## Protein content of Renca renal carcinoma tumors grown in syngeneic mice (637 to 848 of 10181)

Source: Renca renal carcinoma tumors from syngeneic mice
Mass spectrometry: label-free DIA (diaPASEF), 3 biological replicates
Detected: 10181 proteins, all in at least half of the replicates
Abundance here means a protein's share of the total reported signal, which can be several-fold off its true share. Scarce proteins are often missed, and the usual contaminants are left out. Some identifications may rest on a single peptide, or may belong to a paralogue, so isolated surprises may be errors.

Psmb8, Proteasome subunit beta type-8 [P28063] | 310 ppm
Tmx1, Thioredoxin-related transmembrane protein 1 [Q8VBT0] | 310 ppm
Crmp1, Dihydropyrimidinase-related protein 1 [P97427] | 310 ppm
Erlin2, Erlin-2 [Q8BFZ9] | 310 ppm
Cd63, CD63 antigen [P41731] | 310 ppm
Galk1, Galactokinase [Q9R0N0] | 310 ppm
Ugt1a6, UDP-glucuronosyltransferase 1A6 [Q64435] | 310 ppm
Ampd3, AMP deaminase 3 [O08739] | 310 ppm
Mcm4, DNA replication licensing factor MCM4 [P49717] | 310 ppm
Ugdh, UDP-glucose 6-dehydrogenase [O70475] | 310 ppm
Mme, Neprilysin [Q61391] | 310 ppm
Ewsr1, RNA-binding protein EWS [Q61545] | 310 ppm
Tpm1, Tropomyosin alpha-1 chain [P58771] | 310 ppm
Radil, Ras-associating and dilute domain-containing protein [Q69Z89] | 310 ppm
Usp14, Ubiquitin carboxyl-terminal hydrolase 14 [Q9JMA1] | 310 ppm
Apmap, Adipocyte plasma membrane-associated protein [Q9D7N9] | 310 ppm
Ptdss2, Phosphatidylserine synthase 2 [Q9Z1X2] | 310 ppm
Mcm6, DNA replication licensing factor MCM6 [P97311] | 310 ppm
Mtcl1, Microtubule cross-linking factor 1 [Q3UHU5] | 310 ppm
Tm9sf2, Transmembrane 9 superfamily member 2 [P58021] | 300 ppm
Aldh3a2, Aldehyde dehydrogenase family 3 member A2 [P47740] | 300 ppm
Acot7, Cytosolic acyl coenzyme A thioester hydrolase [Q91V12] | 300 ppm
P2rx4, P2X purinoceptor 4 [Q9JJX6] | 300 ppm
Tsn, Translin [Q62348] | 300 ppm
Gcn1, Stalled ribosome sensor GCN1 [E9PVA8] | 300 ppm
Hadha, Trifunctional enzyme subunit alpha, mitochondrial [Q8BMS1] | 300 ppm
Psmb1, Proteasome subunit beta type-1 [O09061] | 300 ppm
Psat1, Phosphoserine aminotransferase [Q99K85] | 300 ppm
Sf3b1, Splicing factor 3B subunit 1 [Q99NB9] | 300 ppm
Lnpep, Leucyl-cystinyl aminopeptidase [Q8C129] | 300 ppm
Sar1b, Small COPII coat GTPase SAR1B [Q9CQC9] | 300 ppm
Nono, Non-POU domain-containing octamer-binding protein [Q99K48] | 300 ppm
Psmb2, Proteasome subunit beta type-2 [Q9R1P3] | 300 ppm
Mcm2, DNA replication licensing factor MCM2 [P97310] | 300 ppm
Slc30a4, Probable proton-coupled zinc antiporter SLC30A4 [O35149] | 300 ppm
Cdc42, Cell division control protein 42 homolog [P60766] | 300 ppm
Acadm, Medium-chain specific acyl-CoA dehydrogenase, mitochondrial [P45952] | 300 ppm
Serpinc1, Antithrombin-III [P32261] | 300 ppm
Ak3, GTP:AMP phosphotransferase AK3, mitochondrial [Q9WTP7] | 300 ppm
Eprs1, Bifunctional glutamate/proline--tRNA ligase [Q8CGC7] | 300 ppm
Serpinb6, Serpin B6 [Q60854] | 290 ppm
Got1, Aspartate aminotransferase, cytoplasmic [P05201] | 290 ppm
Snx2, Sorting nexin-2 [Q9CWK8] | 290 ppm
Impa1, Inositol monophosphatase 1 [O55023] | 290 ppm
Snx5, Sorting nexin-5 [Q9D8U8] | 290 ppm
Raly, RNA-binding protein Raly [Q64012] | 290 ppm
Colgalt1, Procollagen galactosyltransferase 1 [Q8K297] | 290 ppm
Snrpe, Small nuclear ribonucleoprotein E [P62305] | 290 ppm
Cyb5a, Cytochrome b5 [P56395] | 290 ppm
Ndufs8, NADH dehydrogenase [ubiquinone] iron-sulfur protein 8, mitochondrial [Q8K3J1] | 290 ppm
Rpl29, Large ribosomal subunit protein eL29 [P47915] | 290 ppm
Hnrnpa0, Heterogeneous nuclear ribonucleoprotein A0 [Q9CX86] | 290 ppm
Vamp3, Vesicle-associated membrane protein 3 [P63024] | 290 ppm
Pfkm, ATP-dependent 6-phosphofructokinase, muscle type [P47857] | 290 ppm
Aldh3a1, Aldehyde dehydrogenase, dimeric NADP-preferring [P47739] | 290 ppm
Comt, Catechol O-methyltransferase [O88587] | 290 ppm
Snrnp70, U1 small nuclear ribonucleoprotein 70 kDa [Q62376] | 290 ppm
Rab1b, Ras-related protein Rab-1B [Q9D1G1] | 290 ppm
Paics, Bifunctional phosphoribosylaminoimidazole carboxylase/phosphoribosylaminoimidazole succinocarboxamide synthetase [Q9DCL9] | 290 ppm
Gbe1, 1,4-alpha-glucan-branching enzyme [Q9D6Y9] | 290 ppm
Mcm5, DNA replication licensing factor MCM5 [P49718] | 280 ppm
Gatm, Glycine amidinotransferase, mitochondrial [Q9D964] | 280 ppm
Dpysl4, Dihydropyrimidinase-related protein 4 [O35098] | 280 ppm
Vapa, Vesicle-associated membrane protein-associated protein A [Q9WV55] | 280 ppm
Pdcd6ip, Programmed cell death 6-interacting protein [Q9WU78] | 280 ppm
Ap2b1, AP-2 complex subunit beta [Q9DBG3] | 280 ppm
Ddx3x, ATP-dependent RNA helicase DDX3X [Q62167] | 280 ppm
Tmed5, Transmembrane emp24 domain-containing protein 5 [Q9CXE7] | 280 ppm
Ssr1, Translocon-associated protein subunit alpha [Q9CY50] | 280 ppm
Matr3, Matrin-3 [Q8K310] | 280 ppm
Eif6, Eukaryotic translation initiation factor 6 [O55135] | 280 ppm
Col12a1, Collagen alpha-1(XII) chain [Q60847] | 280 ppm
Plgrkt, Plasminogen receptor (KT) [Q9D3P8] | 280 ppm
Ndufa10, NADH dehydrogenase [ubiquinone] 1 alpha subcomplex subunit 10, mitochondrial [Q99LC3] | 280 ppm
U2af2, Splicing factor U2AF 65 kDa subunit [P26369] | 280 ppm
Actr5, Actin-related protein 5 [Q80US4] | 280 ppm
Psmd13, 26S proteasome non-ATPase regulatory subunit 13 [Q9WVJ2] | 280 ppm
Blvrb, Flavin reductase (NADPH) [Q923D2] | 280 ppm
Eif2s1, Eukaryotic translation initiation factor 2 subunit 1 [Q6ZWX6] | 280 ppm
Eif2s3y, Eukaryotic translation initiation factor 2 subunit 3, Y-linked [Q9Z0N2] | 280 ppm
Chchd3, MICOS complex subunit Mic19 [Q9CRB9] | 270 ppm
Atp1b3, Sodium/potassium-transporting ATPase subunit beta-3 [P97370] | 270 ppm
Eloc, Elongin-C [P83940] | 270 ppm
Psph, Phosphoserine phosphatase [Q99LS3] | 270 ppm
Kars1, Lysine--tRNA ligase [Q99MN1] | 270 ppm
Sec22b, Vesicle-trafficking protein SEC22b [O08547] | 270 ppm
Hdlbp, Vigilin [Q8VDJ3] | 270 ppm
Eif4g1, Eukaryotic translation initiation factor 4 gamma 1 [Q6NZJ6] | 270 ppm
Cp, Ceruloplasmin [Q61147] | 270 ppm
Nudt5, ADP-sugar pyrophosphatase [Q9JKX6] | 270 ppm
Slc4a1, Band 3 anion transport protein [P04919] | 270 ppm
Surf4, Surfeit locus protein 4 [Q64310] | 270 ppm
Psma5, Proteasome subunit alpha type-5 [Q9Z2U1] | 270 ppm
Pafah1b2, Platelet-activating factor acetylhydrolase IB subunit alpha2 [Q61206] | 270 ppm
Ralb, Ras-related protein Ral-B [Q9JIW9] | 270 ppm
Sting1, Stimulator of interferon genes protein [Q3TBT3] | 270 ppm
Ppp2r1a, Serine/threonine-protein phosphatase 2A 65 kDa regulatory subunit A alpha isoform [Q76MZ3] | 270 ppm
Ctsz, Cathepsin Z [Q9WUU7] | 270 ppm
Tspo, Translocator protein [P50637] | 270 ppm
Rbm3, RNA-binding protein 3 [O89086] | 270 ppm
Etfdh, Electron transfer flavoprotein-ubiquinone oxidoreductase, mitochondrial [Q921G7] | 270 ppm
Gstm3, Glutathione S-transferase Mu 3 [P19639] | 270 ppm
Api5, Apoptosis inhibitor 5 [O35841] | 270 ppm
Cnpy2, Protein canopy homolog 2 [Q9QXT0] | 270 ppm
Hnrnpul2, Heterogeneous nuclear ribonucleoprotein U-like protein 2 [Q00PI9] | 270 ppm
Abcf1, ATP-binding cassette sub-family F member 1 [Q6P542] | 260 ppm
Scp2, Sterol carrier protein 2 [P32020] | 260 ppm
Nup85, Nuclear pore complex protein Nup85 [Q8R480] | 260 ppm
Erh, Enhancer of rudimentary homolog [P84089] | 260 ppm
Pdhb, Pyruvate dehydrogenase E1 component subunit beta, mitochondrial [Q9D051] | 260 ppm
Rab18, Ras-related protein Rab-18 [P35293] | 260 ppm
Slc25a1, Tricarboxylate transport protein, mitochondrial [Q8JZU2] | 260 ppm
Erp44, Endoplasmic reticulum resident protein 44 [Q9D1Q6] | 260 ppm
Twf1, Twinfilin-1 [Q91YR1] | 260 ppm
Copb2, Coatomer subunit beta' [O55029] | 260 ppm
Atp5pf, ATP synthase peripheral stalk subunit F6, mitochondrial [P97450] | 260 ppm
Arpc3, Actin-related protein 2/3 complex subunit 3 [Q9JM76] | 260 ppm
Plin4, Perilipin-4 [O88492] | 260 ppm
Rps24, Small ribosomal subunit protein eS24 [P62849] | 260 ppm
Apoa4, Apolipoprotein A-IV [P06728] | 260 ppm
Eif3h, Eukaryotic translation initiation factor 3 subunit H [Q91WK2] | 260 ppm
Macroh2a1, Core histone macro-H2A.1 [Q9QZQ8] | 250 ppm
Prpf19, Pre-mRNA-processing factor 19 [Q99KP6] | 250 ppm
Itgb2, Integrin beta-2 [P11835] | 250 ppm
Man2b1, Lysosomal alpha-mannosidase [O09159] | 250 ppm
Eif3b, Eukaryotic translation initiation factor 3 subunit B [Q8JZQ9] | 250 ppm
Psmd3, 26S proteasome non-ATPase regulatory subunit 3 [P14685] | 250 ppm
Postn, Periostin [Q62009] | 250 ppm
Psmc2, 26S proteasome regulatory subunit 7 [P46471] | 250 ppm
Ndufa8, NADH dehydrogenase [ubiquinone] 1 alpha subcomplex subunit 8 [Q9DCJ5] | 250 ppm
Hsd17b11, Estradiol 17-beta-dehydrogenase 11 [Q9EQ06] | 250 ppm
Capn2, Calpain-2 catalytic subunit [O08529] | 250 ppm
Gc, Vitamin D-binding protein [P21614] | 250 ppm
Stoml2, Stomatin-like protein 2, mitochondrial [Q99JB2] | 250 ppm
Ifi204, Interferon-activable protein 204 [P0DOV2] | 250 ppm
Fga, Fibrinogen alpha chain [E9PV24] | 250 ppm
Rab11fip1, Rab11 family-interacting protein 1 [Q9D620] | 250 ppm
Eif3f, Eukaryotic translation initiation factor 3 subunit F [Q9DCH4] | 250 ppm
Stat1, Signal transducer and activator of transcription 1 [P42225] | 250 ppm
Pgm1, Phosphoglucomutase-1 [Q9D0F9] | 250 ppm
Sec63, Translocation protein SEC63 homolog [Q8VHE0] | 250 ppm
Ap2a1, AP-2 complex subunit alpha-1 [P17426] | 250 ppm
Ipo5, Importin-5 [Q8BKC5] | 250 ppm
Prkaca, cAMP-dependent protein kinase catalytic subunit alpha [P05132] | 250 ppm
Nfu1, NFU1 iron-sulfur cluster scaffold homolog, mitochondrial [Q9QZ23] | 250 ppm
Rpl36a, Large ribosomal subunit protein eL42 [P83882] | 250 ppm
Ahsa1, Activator of 90 kDa heat shock protein ATPase homolog 1 [Q8BK64] | 250 ppm
Coro1a, Coronin-1A [O89053] | 250 ppm
Gpd1, Glycerol-3-phosphate dehydrogenase [NAD(+)], cytoplasmic [P13707] | 240 ppm
Mpdu1, Mannose-P-dolichol utilization defect 1 protein [Q9R0Q9] | 240 ppm
Carhsp1, Calcium-regulated heat stable protein 1 [Q9CR86] | 240 ppm
Usp5, Ubiquitin carboxyl-terminal hydrolase 5 [P56399] | 240 ppm
Pttg1ip, Pituitary tumor-transforming gene 1 protein-interacting protein [Q8R143] | 240 ppm
Lta4h, Leukotriene A-4 hydrolase [P24527] | 240 ppm
Ca2, Carbonic anhydrase 2 [P00920] | 240 ppm
Ehd2, EH domain-containing protein 2 [Q8BH64] | 240 ppm
Nedd4l, E3 ubiquitin-protein ligase NEDD4-like [Q8CFI0] | 240 ppm
Sdf2l1, Stromal cell-derived factor 2-like protein 1 [Q9ESP1] | 240 ppm
Psmd12, 26S proteasome non-ATPase regulatory subunit 12 [Q9D8W5] | 240 ppm
Ezr, Ezrin [P26040] | 240 ppm
Nop56, Nucleolar protein 56 [Q9D6Z1] | 240 ppm
Uqcrb, Cytochrome b-c1 complex subunit 7 [Q9D855] | 240 ppm
Rcc2, Protein RCC2 [Q8BK67] | 240 ppm
Fbxl22, F-box and leucine-rich protein 22 [Q8C7B6] | 240 ppm
Gdpd1, Lysophospholipase D GDPD1 [Q9CRY7] | 240 ppm
Hmgb1, High mobility group protein B1 [P63158] | 240 ppm
Flnb, Filamin-B [Q80X90] | 240 ppm
Reep5, Receptor expression-enhancing protein 5 [Q60870] | 240 ppm
Hspb3, Heat shock protein beta-3 [Q9QZ57] | 240 ppm
Qars1, Glutamine--tRNA ligase [Q8BML9] | 240 ppm
Pafah1b3, Platelet-activating factor acetylhydrolase IB subunit alpha1 [Q61205] | 240 ppm
Pafah1b1, Platelet-activating factor acetylhydrolase IB subunit beta [P63005] | 240 ppm
Washc5, WASH complex subunit 5 [Q8C2E7] | 240 ppm
Ndufb10, NADH dehydrogenase [ubiquinone] 1 beta subcomplex subunit 10 [Q9DCS9] | 240 ppm
S100a8, Protein S100-A8 [P27005] | 240 ppm
Farsb, Phenylalanine--tRNA ligase beta subunit [Q9WUA2] | 240 ppm
Tap2, Antigen peptide transporter 2 [P36371] | 240 ppm
Ddb1, DNA damage-binding protein 1 [Q3U1J4] | 240 ppm
Pi4ka, Phosphatidylinositol 4-kinase alpha [E9Q3L2] | 230 ppm
Eif3e, Eukaryotic translation initiation factor 3 subunit E [P60229] | 230 ppm
Septin9, Septin-9 [Q80UG5] | 230 ppm
Rbm8a, RNA-binding protein 8A [Q9CWZ3] | 230 ppm
Cept1, Choline/ethanolaminephosphotransferase 1 [Q8BGS7] | 230 ppm
Psmd1, 26S proteasome non-ATPase regulatory subunit 1 [Q3TXS7] | 230 ppm
Nnt, NAD(P) transhydrogenase, mitochondrial [Q61941] | 230 ppm
Srrt, Serrate RNA effector molecule homolog [Q99MR6] | 230 ppm
Glg1, Golgi apparatus protein 1 [Q61543] | 230 ppm
Manf, Mesencephalic astrocyte-derived neurotrophic factor [Q9CXI5] | 230 ppm
Tomm70, Mitochondrial import receptor subunit TOM70 [Q9CZW5] | 230 ppm
Mtx1, Metaxin-1 [P47802] | 230 ppm
Tomm34, Mitochondrial import receptor subunit TOM34 [Q9CYG7] | 230 ppm
Vma21, Vacuolar ATPase assembly integral membrane protein Vma21 [Q78T54] | 230 ppm
Ube2d3/Ube2d2, Ubiquitin-conjugating enzyme E2 D3 [P61079] | 230 ppm
Strap, Serine-threonine kinase receptor-associated protein [Q9Z1Z2] | 230 ppm
Serbp1, SERPINE1 mRNA-binding protein 1 [Q9CY58] | 230 ppm
Pdlim5, PDZ and LIM domain protein 5 [Q8CI51] | 230 ppm
Dnm1l, Dynamin-1-like protein [Q8K1M6] | 230 ppm
Ptgr1, Prostaglandin reductase 1 [Q91YR9] | 230 ppm
Fkbp2, Peptidyl-prolyl cis-trans isomerase FKBP2 [P45878] | 230 ppm
Banf1, Barrier-to-autointegration factor [O54962] | 230 ppm
Arhgap1, Rho GTPase-activating protein 1 [Q5FWK3] | 230 ppm
Decr1, 2,4-dienoyl-CoA reductase [(3E)-enoyl-CoA-producing], mitochondrial [Q9CQ62] | 230 ppm
Pgp, Glycerol-3-phosphate phosphatase [Q8CHP8] | 230 ppm
Nomo1, BOS complex subunit NOMO1 [Q6GQT9] | 230 ppm
Sri, Sorcin [Q6P069] | 230 ppm
Tmed2, Transmembrane emp24 domain-containing protein 2 [Q9R0Q3] | 230 ppm
Tmem43, Transmembrane protein 43 [Q9DBS1] | 230 ppm
Pias4, E3 SUMO-protein ligase PIAS4 [Q9JM05] | 230 ppm
Nherf1, Na(+)/H(+) exchange regulatory cofactor NHE-RF1 [P70441] | 230 ppm
Fgg, Fibrinogen gamma chain [Q8VCM7] | 230 ppm
Npc2, NPC intracellular cholesterol transporter 2 [Q9Z0J0] | 230 ppm
Sh3bgrl, Adapter Sh3bgrl [Q9JJU8] | 230 ppm